# Saccharomyces cerevisiae VID22 – Vacuolar import and degradation protein 22 [Q05934]

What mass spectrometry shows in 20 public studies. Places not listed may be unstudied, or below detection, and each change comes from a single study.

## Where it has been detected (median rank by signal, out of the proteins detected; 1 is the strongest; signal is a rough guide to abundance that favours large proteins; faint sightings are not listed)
- cultured cells: no. 2200 of 3900 (16 studies, middle half 1800 to 2500)

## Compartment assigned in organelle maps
- nucleus: yeast cells

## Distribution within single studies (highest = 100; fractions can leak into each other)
- fractions of cultured cells: 3,000 g pellet 100, 1,000 g pellet 96, 6,000 g pellet 69, 24,000 g pellet 56, down to cytosol 9

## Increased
- Saccharomyces cerevisiae chemostat cultures at dilution rate 0.2 per hour; nitrogen limitation (C/N 50) vs carbon limitation: 1.5× (n=2)
- Saccharomyces cerevisiae cells; 37 °C for 60 min vs 25 °C, Hsf1-depleted Msn2/4-deleted cells: 2.8× (n=3)
- Saccharomyces cerevisiae cells; Hsf1 depletion with Msn2/Msn4 deletion vs wild type, at 37 °C for 60 min: quantified only in Mutant pellet 37C (n=3)

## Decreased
- chromatin fraction of alpha-factor G1-arrested Saccharomyces cerevisiae cells; Zeocin vs untreated, in wild-type cells: 1.4× (n=3)

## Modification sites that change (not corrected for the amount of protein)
- T694 phosphorylation (Q05934): Saccharomyces cerevisiae wild-type cells grown in synthetic dextrose complete medium; nitrogen starvation vs exponential growth, wild type: 1.7× higher (n=6)